**Lung metabolites in obese db/db versus wild-type female mice breathing room air**

db/db mice carry a mutation in the leptin receptor gene, so they do not respond to the satiety hormone leptin and become hyperphagic, obese and diabetic. Here they are compared with lean wild-type C57BL/6J females of the same age. Both groups spent 3 hours in chambers of room air, the control condition for an ozone exposure, and were killed a day later. Their lungs were flushed with cold saline to remove blood before freezing.

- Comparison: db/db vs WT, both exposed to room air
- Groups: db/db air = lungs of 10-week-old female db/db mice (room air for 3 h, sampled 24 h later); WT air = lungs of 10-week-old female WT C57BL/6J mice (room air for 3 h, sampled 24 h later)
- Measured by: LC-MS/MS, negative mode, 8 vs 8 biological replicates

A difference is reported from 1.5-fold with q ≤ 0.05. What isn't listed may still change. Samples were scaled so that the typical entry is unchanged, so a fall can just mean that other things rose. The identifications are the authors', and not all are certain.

Of 96 compounds compared, 10 were higher and 5 lower in “db/db air” than in “WT air”.

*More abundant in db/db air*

| Molecule | Factor | Consistent replicates |
| --- | --- | --- |
| FA 14:1 | 3.3-fold | 8/8 |
| Palmitoleic acid | 2.8-fold | 8/8 |
| EPA | 2-fold | 8/8 |
| FA 18:3 | 2-fold | 8/8 |
| Stearidonic acid | 2-fold | 8/8 |
| FA 22:5 | 1.8-fold | 8/8 |
| Myristic acid | 1.8-fold | 8/8 |
| FA 17:1 | 1.7-fold | 8/8 |
| Mead acid | 1.6-fold | 8/8 |
| FA 12:0 | 1.6-fold | 8/8 |

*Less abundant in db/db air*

| Compound | Factor | Consistent replicates |
| --- | --- | --- |
| FMN | 2.2-fold | 5/5 |
| Pyroglutamic acid | 1.7-fold | 8/8 |
| Anserine | 1.7-fold | 6/8 |
| Indoxyl sulfate | 1.7-fold | 8/8 |
| Prostaglandin A2 | 1.6-fold | 8/8 |

Most of the metabolites higher in db/db lungs are free fatty acids, led by the monounsaturated myristoleic (14:1) and palmitoleic acids, which are made by de novo lipogenesis and stearoyl-CoA desaturase, alongside omega-3 species such as EPA and stearidonic acid. Obese mice carry more lipid in the circulation and around the thoracic organs, so residual blood or adhering fat may add to these differences despite perfusion.